## Homo sapiens CA5A Carbonic anhydrase 5A, mitochondrial

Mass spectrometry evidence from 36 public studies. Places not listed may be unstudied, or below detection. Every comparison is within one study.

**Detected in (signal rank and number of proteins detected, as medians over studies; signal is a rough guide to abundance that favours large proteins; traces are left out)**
- primary hepatocytes  rank 1700 of 5400 (2 studies, 1500 to 1900)
- hepatocytes  rank 2200 of 4500 (5 studies, 1500 to 3500)
- liver  rank 2400 of 5000 (12 studies, middle half 2000 to 2800)
- HepG2 cells  rank 3000 of 7400 (14 studies, middle half 2500 to 3600)
- hepatocyte spheroids  rank 2200 of 3100 (2 studies, 2100 to 2200)
- VL-17A cells  rank 4000 of 6100 (1 study)
- Huh7 cells  rank 4500 of 6900 (1 study)
- Huh7 cells (Homo sapiens with MERS coronavirus)  rank 4700 of 6900 (1 study)

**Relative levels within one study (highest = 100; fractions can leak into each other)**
- HepG2 cells 100, Huh7 cells 2

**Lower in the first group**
- hepatocellular carcinoma tumor vs adjacent non-tumor tissue [liver tissue from patients with hepatocellular carcinoma]: 4.8-fold (n=124)
- hepatocellular carcinoma tumor vs matched adjacent non-tumor tissue [liver tissue of hepatocellular carcinoma patients]: 3.2-fold (n=8)
- lymphocyte-rich hepatocellular carcinoma vs adjacent normal tissue [formalin-fixed paraffin-embedded liver tissue from patients with hepatocellular carcinoma]: 2.1-fold (n=13)

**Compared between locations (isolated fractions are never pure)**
- HepG2 cells vs PH5CH hepatocytes [Homo sapiens]: quantified only in HepG2 (n=3)